DG 32:3

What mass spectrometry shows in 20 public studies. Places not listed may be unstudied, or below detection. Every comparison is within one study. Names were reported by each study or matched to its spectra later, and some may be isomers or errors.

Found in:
- blood plasma (Homo sapiens) | 2 studies
- subcutaneous adipose tissue (Homo sapiens) | 2 studies
- liver (Mus musculus) | 2 studies
- sciatic nerve (Mus musculus) | 2 studies
- eggs (Aedes albopictus) | 1 study
- head (Drosophila melanogaster) | 1 study
- blood serum (Homo sapiens) | 1 study
- liver (Homo sapiens) | 1 study
- visceral adipose tissue (Homo sapiens) | 1 study
- prostate (Homo sapiens) | 1 study
- frontal cortex (Homo sapiens) | 1 study
- dorsal root ganglion (Mus musculus) | 1 study
- blood plasma (Mus musculus) | 1 study
- epididymal adipose tissue (Mus musculus) | 1 study
- cecum (Mus musculus) | 1 study
- cecum (Mus musculus with Bacteroides thetaiotaomicron) | 1 study
- blood plasma (Rattus norvegicus) | 1 study
- supraspinatus muscle (Rattus norvegicus) | 1 study
- colon (Rattus norvegicus) | 1 study
- intestinal neoplasm (Rattus norvegicus) | 1 study

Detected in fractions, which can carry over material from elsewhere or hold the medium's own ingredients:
- corpus luteum, lipid droplets (Bos taurus) | 1 study
- frontal cortex, extracellular vesicles (Homo sapiens) | 1 study

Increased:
- db/db diabetic vs db/m control [sciatic nerve of mice]: 1.9x (n=10)

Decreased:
- 6 months vs baseline on the Ornish diet [plasma of obese postmenopausal breast cancer survivors on the Ornish diet weight-loss program]: 1.9x (n=10)